## CUL3 (cullin 3) in Equus caballus [A0A5F5PNP3]

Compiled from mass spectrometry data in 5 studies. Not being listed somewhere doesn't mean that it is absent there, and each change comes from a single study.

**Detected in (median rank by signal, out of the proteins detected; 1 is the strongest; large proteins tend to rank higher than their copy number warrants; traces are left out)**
- left atrium  no. 1300 of 3100 (3 studies, 1200 to 1600)
- right atrium  no. 1400 of 3900 (2 studies, 1300 to 1600)
- right ventricle  no. 1600 of 4600 (1 study)
- left ventricle  no. 1500 of 3600 (2 studies, 1200 to 1800)
- myofibroblasts  no. 1600 of 3200 (1 study)
- deep digital flexor tendon  no. 2300 of 3900 (1 study)
- superficial digital flexor tendon  no. 2900 of 4600 (1 study)